Title: Escherichia coli rsmA Ribosomal RNA small subunit methyltransferase A

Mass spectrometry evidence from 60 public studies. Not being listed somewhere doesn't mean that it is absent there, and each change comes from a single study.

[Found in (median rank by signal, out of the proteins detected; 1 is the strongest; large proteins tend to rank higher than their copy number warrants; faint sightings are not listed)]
• cultured cells (Escherichia coli with Escherichia virus T7); no. 520 of 2700 (1 study)
• cultured cells (Escherichia coli with Escherichia phage hildybeyeler); no. 700 of 2400 (1 study)
• cultured cells (Escherichia coli with Piromyces finnis); no. 640 of 1600 (1 study)
• biofilm; no. 900 of 2400 (1 study)
• cultured cells; no. 820 of 1900 (52 studies, middle half 690 to 980)
• adhered cells; no. 660 of 950 (1 study)
• cultured cells (Escherichia coli with Eggerthella lenta); no. 800 of 1300 (1 study)

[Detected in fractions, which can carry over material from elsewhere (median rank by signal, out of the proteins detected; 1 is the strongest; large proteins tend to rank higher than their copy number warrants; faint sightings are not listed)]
• cultured cells, ribosomes; no. 160 of 660 (1 study)
• cultured cells, OOPS interphase; no. 240 of 1100 (1 study)
• cultured cells, soluble high molecular weight fraction; no. 380 of 1800 (1 study)

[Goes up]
• Escherichia coli W3110 Δrha cells carrying a rhamnose-inducible expression vector, grown in LB; periplasmic hGH production (DsbA signal peptide) vs empty vector: quantified only in DsbA-hGH (n=3)
• Escherichia coli W3110 Δrha cells carrying a rhamnose-inducible expression vector, grown in LB; periplasmic hGH production (Hbp signal peptide) vs empty vector: quantified only in Hbp-hGH (n=3)
• Escherichia coli W3110 Δrha cells carrying a rhamnose-inducible expression vector, grown in LB; periplasmic hGH production (OmpA signal peptide) vs empty vector: quantified only in OmpA-hGH (n=3)
• Escherichia coli W3110 Δrha cells carrying a rhamnose-inducible expression vector, grown in LB; periplasmic hGH production (PhoA signal peptide) vs empty vector: quantified only in PhoA-hGH (n=3)
• Escherichia coli K-12 cells growing in LB; 90 min outgrowth vs stationary phase (0 min): 8.1x (n=2)
• Escherichia coli ATCC 25922 grown to early stationary phase in Mueller-Hinton broth; nitroxoline-resistant mutant M10 vs wild type: 1.7x (n=4)

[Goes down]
• Escherichia coli K-12 DH5α cells grown in M9LB medium; early stationary phase vs exponential phase: 1.3x (n=3)